**Bacteroides thetaiotaomicron Ion-translocating oxidoreductase complex subunit D (EC 7.-.-.-) (Rnf electron transport complex subunit D) (rnfD) [Q8AA46]**

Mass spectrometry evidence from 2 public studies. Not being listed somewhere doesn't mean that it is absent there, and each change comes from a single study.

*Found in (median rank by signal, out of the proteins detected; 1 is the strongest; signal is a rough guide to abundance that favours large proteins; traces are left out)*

  cultured cells  rank 950 of 2200 (1 study)

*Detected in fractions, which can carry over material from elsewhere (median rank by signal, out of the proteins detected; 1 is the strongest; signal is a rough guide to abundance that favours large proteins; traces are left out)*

  cultured cells, membranes  rank 550 of 3200 (1 study)

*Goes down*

  whole cells of Bacteroides thetaiotaomicron VPI-5482 | BT1221 (G6PDH) deletion vs wild type | 1.9x (n=6)
  whole cells of Bacteroides thetaiotaomicron VPI-5482 | rokA (glucokinase) deletion vs wild type | 1.8x (n=5)